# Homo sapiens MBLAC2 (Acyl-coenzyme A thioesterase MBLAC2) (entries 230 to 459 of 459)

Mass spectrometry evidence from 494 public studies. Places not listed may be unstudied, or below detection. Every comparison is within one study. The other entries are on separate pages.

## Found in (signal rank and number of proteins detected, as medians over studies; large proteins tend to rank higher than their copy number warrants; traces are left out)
MEG-01 cells	no. 4100 of 7300 (2 studies, 3900 to 4200)
fibroblasts	no. 4000 of 7200 (2 studies, 3800 to 4200)
aortic endothelial cells	no. 4400 of 8600 (1 study)
ERα-CALUX cells	no. 3300 of 4700 (1 study)
HUVEC	no. 4400 of 8500 (3 studies, 3300 to 4500)
SIG-M5 cells	no. 3700 of 5800 (1 study)
blood outgrowth endothelial cells	no. 4400 of 8300 (1 study)
kidney endothelial cells	no. 4500 of 8500 (1 study)
HEK293T cells	no. 3900 of 6400 (20 studies, middle half 2900 to 4400)
colon cancer cells	no. 3800 of 6100 (1 study)
KBM-7 cells	no. 4200 of 7500 (1 study)
T47D cells	no. 3700 of 5700 (2 studies, 3500 to 3900)
vertebra	no. 3700 of 5700 (1 study)
peripheral blood AML blasts	no. 3600 of 5500 (1 study)
MDA-MB-468 cells	no. 4400 of 8200 (2 studies, 3800 to 5100)
lung endothelial cells	no. 4500 of 8500 (1 study)
SW620 cells	no. 4200 of 7300 (2 studies, 4100 to 4300)
MD55A3 cells	no. 4300 of 7700 (1 study)
liver endothelial cells	no. 4500 of 8400 (1 study)
mammary xenograft tumor (Homo sapiens with Mus musculus)	no. 4500 of 8100 (1 study)
peripheral blood mononuclear cells	no. 3900 of 6300 (3 studies, 3800 to 4100)
H4 cells	no. 3600 of 5100 (1 study)
IMR-90 cells	no. 4300 of 7500 (1 study)
cardiac endothelial cells	no. 4600 of 8400 (1 study)
Huh7 cells	no. 4300 of 7500 (8 studies, middle half 4000 to 4700)
left atrium	no. 3600 of 5300 (1 study)
HEL cells	no. 3700 of 5500 (1 study)
DAOY cells	no. 4200 of 7000 (1 study)
HEL92.1.7 cells	no. 3800 of 5800 (1 study)
interventricular septum	no. 3700 of 5400 (1 study)
bone marrow mesenchymal stromal cells	no. 3800 of 5800 (1 study)
MDA-MB-231-LM2 cells	no. 3800 of 5600 (1 study)
jejunal enteroids	no. 4100 of 6700 (1 study)
OECM-1 cells	no. 4100 of 6700 (1 study)
liver spheroids	no. 3900 of 5900 (1 study)
left ventricle	no. 4000 of 6100 (2 studies, 3400 to 4500)
Caco-2 cells	no. 4400 of 7400 (1 study)
telencephalic organoids	no. 3900 of 5900 (1 study)
Huh7 cells (Homo sapiens with SARS coronavirus)	no. 4100 of 6500 (1 study)
fibroblasts (Homo sapiens with Human betaherpesvirus 5)	no. 4200 of 6900 (1 study)
NB4 cells	no. 4000 of 6000 (1 study)
Calu-3 cells	no. 4400 of 7400 (2 studies, 3800 to 5100)
pericytes	no. 4100 of 6500 (1 study)
OE33 cells	no. 3800 of 5500 (1 study)
induced pluripotent stem cells	no. 4600 of 7900 (8 studies, middle half 4000 to 5100)
A549 cells	no. 4600 of 7900 (9 studies, middle half 4500 to 5200)
D283 Med cells	no. 5200 of 9600 (1 study)
Caco-2 cells (Homo sapiens with Severe acute respiratory syndrome coronavirus 2)	no. 4500 of 7400 (1 study)
NALM-6 cells	no. 4800 of 8100 (1 study)
MCF-7 cells	no. 4700 of 7900 (8 studies, middle half 3800 to 4900)
organotypic epidermis	no. 4400 of 6700 (1 study)
BT-20 cells	no. 4800 of 8100 (1 study)
lung	no. 5300 of 9800 (2 studies, 3900 to 6700)
pericytes (Homo sapiens with Severe acute respiratory syndrome coronavirus 2)	no. 4300 of 6500 (1 study)
ARPE-19 cells	no. 4900 of 8300 (1 study)
iPSC-derived neural cells	no. 4900 of 8300 (1 study)
endothelial colony forming cells	no. 4900 of 8300 (1 study)
A549-hACE2 cells (Homo sapiens with Severe acute respiratory syndrome coronavirus 2)	no. 4400 of 6700 (1 study)
HMy2.C1R cells	no. 4800 of 7700 (1 study)
OVCAR-8 cells	no. 4200 of 6000 (1 study)
SNU-C5 cells (Homo sapiens with Escherichia coli)	no. 5200 of 9100 (1 study)
pericytes (Homo sapiens with Human immunodeficiency virus 1 with Severe acute respiratory syndrome coronavirus 2)	no. 4400 of 6500 (1 study)
MM.1S cells	no. 4600 of 7100 (2 studies, 3400 to 5800)
OCI-Ly1 cells	no. 4800 of 7900 (1 study)
iPSC-derived neuronal cells	no. 4800 of 7600 (1 study)
BLM cells	no. 4800 of 7700 (1 study)
LM2 cells	no. 4700 of 7400 (1 study)
A549-hACE2 cells	no. 4500 of 6700 (1 study)
transplanted colon organoids	no. 4500 of 6700 (1 study)
intestinal organoid monolayers (Homo sapiens with microbial community)	no. 4400 of 6300 (1 study)
microglia	no. 4700 of 7200 (1 study)
synovial membrane	no. 4600 of 7000 (1 study)
cancer cell lines	no. 4700 of 7300 (1 study)
enteroids	no. 4400 of 6300 (1 study)
kidney tubular epithelial cells	no. 5400 of 9200 (1 study)
QBI-293 cells	no. 4700 of 7000 (1 study)
OV81.2 cells	no. 4800 of 7200 (1 study)
A-498 cells	no. 4900 of 7400 (1 study)
MelJuSo cells	no. 4700 of 6700 (1 study)
embryonic stem cells	no. 5500 of 9300 (2 studies, 5000 to 6000)
iPSC-derived retinal pigment epithelium	no. 5000 of 7600 (1 study)
CD34+ hematopoietic stem/progenitor cells	no. 4900 of 7000 (1 study)
SNU-C5 cells	no. 5200 of 8000 (1 study)
SEM cells	no. 5300 of 8100 (1 study)
gastric cancer cell lines	no. 5100 of 7500 (1 study)
HT-29 cells	no. 5700 of 9100 (3 studies, 4300 to 6000)
U2OS cells	no. 5500 of 8700 (1 study)
Calu-3 cells (Homo sapiens with Severe acute respiratory syndrome coronavirus 2)	no. 5100 of 7400 (3 studies, 3700 to 5200)
SK-MEL-147 cells	no. 5400 of 8000 (1 study)
LP-1 cells	no. 5400 of 8100 (1 study)
embryoid bodies	no. 6100 of 9500 (1 study)
NCI-H660 cells	no. 6000 of 9500 (1 study)
OPM-2 cells	no. 5600 of 8100 (1 study)
PANC-1 cells	no. 5800 of 8400 (1 study)
1321N1 cells	no. 6900 of 11000 (1 study)

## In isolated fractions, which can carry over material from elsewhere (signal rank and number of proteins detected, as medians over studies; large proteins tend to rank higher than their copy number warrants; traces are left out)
LNCaP cells, extracellular vesicles	no. 370 of 3800 (1 study)
brain white matter, myelin	no. 540 of 4600 (1 study)
K562 cells, lysosomes	no. 660 of 3700 (1 study)
hippocampus, RIPA buffer extract	no. 700 of 4200 (1 study)
white matter, extracellular vesicles	no. 660 of 3500 (1 study)
skin, amyloid fibril extract	no. 480 of 1900 (1 study)
angular gyrus, Sarkosyl-soluble fraction	no. 720 of 4000 (1 study)
NGP cells, plasma membrane	no. 850 of 5500 (1 study)
retina, RIPA buffer extract	no. 780 of 4600 (1 study)
THP-1 macrophages, lipid droplets	no. 460 of 1600 (1 study)
cerebral cortex, synaptoneurosomes	no. 890 of 5400 (1 study)
IMR-5 cells, plasma membrane	no. 850 of 4500 (1 study)
HEK293T cells, lysosomes	no. 690 of 2700 (1 study)
ARPE-19 cells, late endosomes	no. 650 of 2400 (1 study)
SHEP21N cells, membranes	no. 770 of 3200 (1 study)
NB-EBC1 cells, plasma membrane	no. 960 of 5000 (1 study)
ARPE-19 cells, early endosomes	no. 690 of 2600 (1 study)
neuroblastoma xenograft, plasma membrane	no. 980 of 4300 (1 study)
Jurkat cells, extracellular vesicles	no. 1100 of 4600 (1 study)
spinal cord, synaptoneurosomes	no. 1300 of 5500 (1 study)
HEK293 cells, mitochondria	no. 1500 of 7000 (2 studies, 1400 to 1600)
SH-SY5Y cells, plasma membrane	no. 1200 of 4600 (1 study)
LAPC-4 cells, extracellular vesicles	no. 1400 of 5600 (1 study)
A549 cells, late endosomes (Homo sapiens with Influenza A virus)	no. 1600 of 7200 (1 study)
metastatic melanoma tissue, extracellular vesicles	no. 1500 of 6000 (1 study)
NLF cells, plasma membrane	no. 1300 of 4300 (1 study)
SK-N-BE(2)-C cells, plasma membrane	no. 1400 of 4900 (1 study)
angular gyrus, sarkosyl-insoluble fraction	no. 1900 of 7500 (1 study)

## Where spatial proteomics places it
plasma membrane	U2OS cells, U251 cells, HEK293 cells, SGBS preadipocytes, iNeurons
endoplasmic reticulum	MRC-5 cells, fibroblasts
endoplasmic reticulum, including peroxisome	HCC827 cells, NCI-H322 cells

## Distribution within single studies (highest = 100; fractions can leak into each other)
BT-549 cells 100, LCC2 cells 54, HCC1569 cells 54, SK-BR-3 cells 47, down to HCC1937 cells 32
CAL-51 cells 100, HCC1419 cells 81, SUM149PT cells 80, BT-20 cells 73, down to HCC1143 cells 50
HCC2157 cells 100, SUM185PE cells 79, BT-549 cells 77, MDA-MB-231 cells 68, down to HCC1937 cells 47
hepatocytes 100, hepatic stellate cells 60, liver sinusoidal endothelial cells 26, Kupffer cells 21
ME-1 cells 100, Kasumi-1 cells 47, HL-60 cells 47, RS4;11 cells 38, down to KG-1 cells 2
SK-MEL-3 cells 100, A375 cells 79, SH-4 cells 45, SK-MEL-1 cells 43, down to RPMI-7951 cells 32
ALL-PO cells 100, LC4-1 cells 91, COG-LL-394h cells 90, MN-60 cells 86, down to MOLT-17 cells 38
HLE cells 100, HLF cells 86, SNU-182 cells 81, HepG2 cells 68, down to HuH-6 cells 7
LNCaP cells 100, Jurkat cells 25, HepG2 cells 20, K562 cells 19, down to RKO cells 3
HLE cells 100, HLF cells 85, SNU-182 cells 80, HepG2 cells 68, down to Huh-6 cells 7
OVSAHO cells 100, ES-2 cells 63, JHOC-5 cells 50, A2780 cells 48, down to KURAMOCHI cells 35
fractions of HEK293T cells: REEP5-positive ER membrane vesicles 100, microsomes 23, whole 9
fractions of MDA-MB-231 cells: large extracellular vesicles 100, motile vesicles 97, blebbisomes 93, small extracellular vesicles 48

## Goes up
human ASC/TERT1 adipose-derived mesenchymal stem cells carrying an empty vector | osteogenic induction for 14 days vs growth medium (day 0), mock control cells | 1.6-fold (n=3)
brain microvessels isolated from post-mortem human cortex | development group (neonates and infants) vs children and adults | 2.2-fold (n=10)
human cerebral organoids derived from stem cells | day 70 vs day 0 of differentiation | 1.4-fold (n=4)
human cerebral organoids derived from stem cells | day 120 vs day 0 of differentiation | 1.4-fold (n=4)
10-week cortical organoids differentiated from human induced pluripotent stem cells vs human induced pluripotent stem cells (UCLiOO017-A-1 line) | cortical organoids (IDMA medium) vs undifferentiated iPSCs | 6.1-fold (n=3)
10-week cortical organoids differentiated from human induced pluripotent stem cells vs human induced pluripotent stem cells (UCLiOO017-A-1 line) | cortical organoids (BrainPhys medium) vs undifferentiated iPSCs | 7.4-fold (n=3)
cultured human cells | STM METTL3 inhibitor vs DMSO | 1.6-fold (n=4)
human neural stem cells differentiated in culture for 14 days vs human neural stem cells in culture | 14 days of differentiation (PBS) vs undifferentiated | 2-fold (n=3)
adipocytes differentiated in culture from stromal vascular fraction cells of human subcutaneous adipose tissue | rosiglitazone vs solvent control | 1.9-fold (n=7)
patient-derived GNS166 glioma stem cells cultured as adherent neural stem cell cultures | 5 µM FRB56 vs untreated | 1.5-fold (n=4)
human HCT116 cells | indisulam (24 h) vs DMSO | 1.9-fold (n=6)
human HMC3 microglial cells | narciclasine (24 h) vs DMSO | 1.5-fold (n=3)
human HMC3 microglial cells | Torin2 (24 h) vs DMSO | 2.4-fold (n=3)
human HT29 colorectal cancer cells | PHD2 and GSTP1 double knockout vs control | 1.8-fold (n=3)
proliferative early-passage human IMR90 lung fibroblasts | serum starvation (0.01% FBS, 1 day) vs complete medium | 2-fold (n=3)
human hiPSC-derived Ngn2-induced neurons vs human hiPSCs | Ngn2-induced neurons (18 days) vs hiPSCs | 11-fold (n=2)
H9 human embryonic stem cells differentiating into induced neurons by NGN2 induction | day 4 vs day 0 of neuronal differentiation | 1.4-fold (n=2)
H9 human embryonic stem cells differentiating into induced neurons by NGN2 induction | day 6 vs day 0 of neuronal differentiation | 1.6-fold (n=2)
H9 human embryonic stem cells differentiating into induced neurons by NGN2 induction | day 8 vs day 0 of neuronal differentiation | 1.8-fold (n=2)
H9 human embryonic stem cells differentiating into induced neurons by NGN2 induction | day 10 vs day 0 of neuronal differentiation | 1.8-fold (n=2)
H9 human embryonic stem cells differentiating into induced neurons by NGN2 induction | day 12 vs day 0 of neuronal differentiation | 1.7-fold (n=2)
human iPSC-derived NGN2-induced glial-free excitatory neurons (igNeurons) differentiated from iPSCs | 9 days of differentiation vs undifferentiated iPSCs | 2.5-fold (n=3)
human iPSC-derived NGN2-induced glial-free excitatory neurons (igNeurons) differentiated from iPSCs | day 15 vs day 9 of differentiation | 1.7-fold (n=3)
human iPSC-derived NGN2-induced glial-free excitatory neurons (igNeurons) differentiated from iPSCs | day 40 neurons vs undifferentiated iPSCs | 7.7-fold (n=3)
human iPSC-derived cells carrying doxycycline-inducible NGN2, cultured feeder-free | day 7 of neuronal induction vs undifferentiated iPSCs | 4.3-fold (n=3)
human iPSC-derived cells carrying doxycycline-inducible NGN2, cultured feeder-free | day 14 of neuronal induction vs undifferentiated iPSCs | 7.2-fold (n=3)
human iPSC-derived cardiomyocytes | day 60 vs day 5 of maturation, cTnC D65A mutant | 6.8-fold (n=3)
human induced pluripotent stem cells differentiated into keratinocytes in culture | day 17 of differentiation vs day 0 | 2.1-fold (n=5)
human KOLF2.1J iPSCs differentiated into neurons in culture | day 3 of neuronal differentiation vs undifferentiated iPSCs | 1.7-fold (n=5)
human KOLF2.1J iPSCs differentiated into neurons in culture | day 7 of neuronal differentiation vs undifferentiated iPSCs | 3.6-fold (n=5)
human KOLF2.1J iPSCs differentiated into neurons in culture | day 10 of neuronal differentiation vs undifferentiated iPSCs | 4.7-fold (n=5)
human KOLF2.1J iPSCs differentiated into neurons in culture | day 14 of neuronal differentiation vs undifferentiated iPSCs | 6.7-fold (n=5); this study has 2 more such comparisons
human K562 cells with SNORD98 gene inactivated | PMA vs untreated, in SNORD98-inactivated cells | 1.8-fold (n=4)
human LNCaP prostate cancer cells vs human RWPE-1 benign prostate epithelial cells | LNCaP prostate cancer cells vs benign RWPE-1 cells, both in MEM | 1.9-fold (n=3)
human MDA-MB-231 breast cancer cells | palbociclib (7 days) vs DMSO, in serum-containing medium | 1.7-fold (n=2)
human MDA-MB-231 breast cancer cells | palbociclib (7 days) vs DMSO, serum-free medium for the last 24 h | 1.5-fold (n=3)
human MDA-MB-231 triple-negative breast cancer cells | radioresistant vs parental (radiosensitive) | 1.7-fold (n=3)
WHO grade I meningioma tumour tissue from patients | formalin-fixed paraffin-embedded vs fresh frozen preservation | 2.5-fold (n=8)
human PANC-1 pancreatic cancer cells | RMC-7977 (168 h) vs DMSO | 2.3-fold (n=3)
human PaTu-8902 pancreatic cancer cells | 500 nM brequinar (7 days) vs DMSO | 1.4-fold (n=3)
human PaTu-8902 pancreatic cancer cells | 5 uM brequinar (7 days) vs DMSO | 1.4-fold (n=3)
human ReNcell neural stem cells differentiated into neurons | day 8 vs day 0 of neuronal induction, 3D culture | 1.5-fold (n=2)
human ReNcell neural stem cells differentiated into neurons | day 18 vs day 0 of neuronal induction, 3D culture | 1.5-fold (n=2)
in vitro differentiated human SGBS adipocytes | 10 µM TBBPA vs DMSO (8 days) | 2.2-fold (n=4)
human SH-SY5Y neuroblastoma cells | differentiation for 10 days vs undifferentiated, wild type | 1.8-fold (n=3)
intact dorsal forebrain-enriched telencephalic organoids grown from human H9 embryonic stem cells | day 90 vs day 60 | 1.3-fold (n=3)
PMA-differentiated human THP-1 macrophages | MVA infection with cytosine arabinoside (12 h) vs mock-infected (12 h) | 1.7-fold (n=2)
human naive pluripotent stem cells differentiated in 2D culture toward trophectoderm | 2% DMSO vs N2B27 medium without DMSO | 2.4-fold
human VL-17A cells (HepG2 derivative overexpressing alcohol dehydrogenase and CYP2E1) | 100 mM ethanol for 48 h vs untreated | 1.8-fold (n=5)

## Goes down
surgically resected breast tissue from patients with triple-negative breast cancer | triple-negative breast tumor vs matched adjacent non-tumor tissue | 2.6-fold (n=9)
human clear cell renal cell carcinoma (ccRCC) cell line cells | STBD1 siRNA knockdown vs control siRNA | 1.8-fold (n=3)
cultured human cells | FBL knockdown vs scrambled control, 48 h | 1.6-fold (n=3)
FACS-sorted erythroid cells from in vitro differentiation of human CD34+ hematopoietic stem and progenitor cells | orthochromatic stage vs polychromatophilic stage | 2.2-fold (n=4)
human induced pluripotent stem cells 201B7 vs human dermal fibroblasts HDF1388 in culture | iPSC 201B7 vs parental dermal fibroblasts | 2-fold (n=3)
laser-microdissected inner epidermis (excluding stratum corneum) of human skin biopsies | lesional psoriasis skin vs healthy control skin | 1.7-fold (n=8)
intestinal biopsies (ileum or colon) from newly diagnosed, treatment-naive patients and healthy controls | Crohn's disease vs healthy control | 2.2-fold (n=67)
human jejunal enteroids derived from adult stem cells | apical-out suspension culture vs Matrigel culture, both in differentiation medium for 6 days | 2.7-fold (n=4)
kidney organoids differentiated from human induced pluripotent stem cells | day 34 vs day 22 of differentiation | 2-fold (n=3)
liver tissue from patients with hepatocellular carcinoma | hepatocellular carcinoma tumor vs adjacent non-tumor tissue | 2.2-fold (n=124)
formalin-fixed paraffin-embedded liver tissue from patients with hepatocellular carcinoma | lymphocyte-rich hepatocellular carcinoma vs adjacent normal tissue | 1.7-fold (n=13)
human LNCaP cells grown in charcoal-stripped serum medium | 10 nM R1881 vs ethanol vehicle | 1.5-fold (n=3)
human MO3.13 oligodendroglial cell line | PMA vs untreated | 1.5-fold (n=3)
human N/TERT keratinocytes grown on fibronectin-coated dishes for 96 h | HPV8 E7 expression vs empty vector | quantified only in Empty vector (n=6)
human OE33 oesophageal adenocarcinoma cells | radioresistant OE33R vs parental radiosensitive OE33P | 1.9-fold (n=4)
human RD embryonal rhabdomyosarcoma cells | STAU1 knockdown vs control | 1.6-fold (n=3)
human induced pluripotent stem cell-derived retinal pigment epithelium monolayers | 48 h after enzymatic dissociation vs undissociated monolayer | 1.4-fold (n=3)
human SEM B-cell acute lymphoblastic leukemia cells carrying an auxin-inducible degron on CTCF | CTCF degradation by IAA (48 h) vs untreated | 1.3-fold (n=3)
human SH-SY5Y neuroblastoma cells | differentiated vs undifferentiated, wild type | 1.6-fold (n=3)
human pluripotent stem cells differentiating into cerebral organoids | 4 days vs 0 min of differentiation | 1.6-fold (n=4)
laser-microdissected formalin-fixed post-mortem human brain tissue | MS chronic inactive lesion vs control white matter | 13-fold (n=3)
laser-microdissected formalin-fixed post-mortem human brain tissue | MS chronic inactive lesion vs MS periplaque white matter | 6.5-fold (n=3)

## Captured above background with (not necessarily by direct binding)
lysosome immunoprecipitations from human 293T cells expressing tagged TMEM192 | TMEM192-3xHA vs TMEM192-2xFLAG IP, in TECPR2 mutant cells | quantified only in MUT HA LysoIP (n=4)
probe-labelled, click-enriched proteins from human HEK293T cells overexpressing ZDHHC7 | ZDHHC7(L57G) vs wild-type ZDHHC7, both labelled with 20-Bz probe | 2.3-fold (n=4)
acyl-biotin exchange pull-downs from human HEK293T cells | with hydroxylamine vs without hydroxylamine | quantified only in with hydroxylamine (n=2)
click chemistry streptavidin pull-downs (hydroxylamine eluted) from human HEK293T cells | alk-16 labelling vs DMSO, both hydroxylamine eluted | quantified only in alk-16 (n=3)
StcE E447D mucin pull-downs from human K562 leukemia cell lysate vs human K562 leukemia cell lysate | StcE E447D pull-down vs unenriched lysate | 7.6-fold (n=3)

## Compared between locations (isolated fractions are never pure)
Homo sapiens A549 cells | late vs early endosomes, infected without amphotericin B | 2-fold higher (n=3)
Homo sapiens | primary adipocytes vs stromal vascular fraction | 1.6-fold higher (n=7)
Homo sapiens CD4+ T cells | membrane/organelle fraction vs cytosol, resting cells | 4.6-fold higher (n=3)
Homo sapiens | HepG2 cells vs PH5CH hepatocytes | 2-fold higher (n=3)
Homo sapiens | HLE cells vs PH5CH hepatocytes | 3-fold higher (n=3)
Homo sapiens | hiPS cells vs HEK293 cells, both carrying inducible KRAB-dCas9 | 18-fold lower (n=3)
extracellular vesicles from conditioned medium of human Jurkat cells | 30,000 g pellet vs 10,000 g pellet | 1.7-fold higher (n=3)
extracellular vesicles from conditioned medium of human Jurkat cells | 100,000 g pellet vs 10,000 g pellet | 2.3-fold higher (n=3)
Homo sapiens | KURAMOCHI vs OVSAHO cells | 2.9-fold lower (n=6)
Homo sapiens | KURAMOCHI vs NIHOVCAR3 cells | 2.6-fold lower (n=6)
Homo sapiens | liver sinusoidal endothelial cells vs hepatocytes | 3.8-fold lower (n=3)
extracellular vesicles from human MDA-MB-231 breast cancer cells | MoVes vs small EVs | 2.1-fold higher (n=3)

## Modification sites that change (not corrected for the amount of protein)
K250 acetylation (Q68D91): human HAP1 cells | HDAC3 knockout with catalytically inactive HDAC3 vs wild type | 1.7-fold lower (n=3)
T259 and/or S264 and/or S267 phosphorylation (Q68D91): human OE19 oesophageal adenocarcinoma cells | lapatinib (2 h) vs DMSO | 13-fold lower (n=3)
T259 and/or S264 and/or S267 phosphorylation (Q68D91): human OE19 oesophageal adenocarcinoma cells | lapatinib (24 h) vs DMSO | 180-fold lower (n=3)